**PP_1134 (FAD-dependent protein C-terminal domain-containing protein) in Pseudomonas putida [Q88NS1]**

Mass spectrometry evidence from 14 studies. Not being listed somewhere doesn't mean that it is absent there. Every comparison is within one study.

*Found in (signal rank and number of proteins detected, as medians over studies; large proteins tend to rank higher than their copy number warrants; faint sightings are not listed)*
- cultured cells [no. 920 of 2000 (14 studies, middle half 740 to 940)]

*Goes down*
- CRISPRi PP_0368+PP_0437 vs control strain, in Pseudomonas putida KT2440 CRISPRi strains engineered for isoprenol production: 1.7x (n=3)
- CRISPRi PP_0812+PP_0813 vs control strain, in Pseudomonas putida KT2440 CRISPRi strains engineered for isoprenol production: 2x (n=3)
- CRISPRi PP_0812+PP_0815+PP_4189 vs control strain, in Pseudomonas putida KT2440 CRISPRi strains engineered for isoprenol production: 1.8x (n=3)
- CRISPRi PP_0813+PP_0814+PP_0815 vs control strain, in Pseudomonas putida KT2440 CRISPRi strains engineered for isoprenol production: 1.9x (n=3)